# aspS – Aspartate--tRNA ligase in Flavobacterium johnsoniae

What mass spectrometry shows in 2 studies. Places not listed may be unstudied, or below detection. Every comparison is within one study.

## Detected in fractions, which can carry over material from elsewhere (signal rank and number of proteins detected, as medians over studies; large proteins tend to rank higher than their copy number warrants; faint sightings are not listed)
• cultured cells, soluble fraction: no. 100 of 2400 (1 study)
• cultured cells, culture medium: no. 140 of 1200 (1 study)
• cultured cells, membranes: no. 380 of 1700 (2 studies, 330 to 430)